## Mus musculus Bmper, BMP-binding endothelial regulator protein [Q8CJ69]

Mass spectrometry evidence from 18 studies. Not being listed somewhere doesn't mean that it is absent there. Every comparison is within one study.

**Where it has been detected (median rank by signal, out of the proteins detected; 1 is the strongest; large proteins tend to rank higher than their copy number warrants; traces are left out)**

lung fibroblasts  rank 560 of 7100 (1 study)
ear dermis  rank 680 of 2000 (1 study)
pulmonary artery smooth muscle cells  rank 1300 of 2200 (1 study)
lung  rank 3400 of 5400 (6 studies, 2700 to 5400)
embryonic fibroblasts  rank 5900 of 8800 (1 study)
visceral adipose tissue  rank 6100 of 8700 (1 study)

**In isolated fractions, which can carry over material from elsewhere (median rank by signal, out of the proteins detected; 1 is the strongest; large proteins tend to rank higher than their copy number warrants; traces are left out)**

Matrigel, extracellular matrix  rank 140 of 460 (1 study)
Engelbreth-Holm-Swarm sarcoma, extracellular matrix  rank 460 of 1600 (1 study)

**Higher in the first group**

bleomycin-induced fibrosis at day 28 vs healthy day 0 [lung tissue of mice]: 2.3× (n=4)
bleomycin vs saline, in Vcan heterozygous mice [lung tissue of mice]: 2.6× (n=3)
osmotic stress (sucrose 450 mosm/L, 24 h) vs control medium, both Bpgm knockdown [mouse embryonic fibroblast (MEF) cells]: 2.6× (n=5)

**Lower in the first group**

450 mOsm/l medium vs 350 mOsm/l control, both at 37 °C [quiescent primary lung fibroblasts from mice, grown to confluence in culture]: 1.4× (n=2)
cold (5 °C) vs thermoneutral (30 °C), 3 weeks [subcutaneous white adipose tissue of male C57BL/6J mice]: 1.5× (n=5)

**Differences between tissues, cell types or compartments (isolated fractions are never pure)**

lung vs liver, ZT10 [Mus musculus nuclear extract]: quantified only in Lung ZT10 (n=3)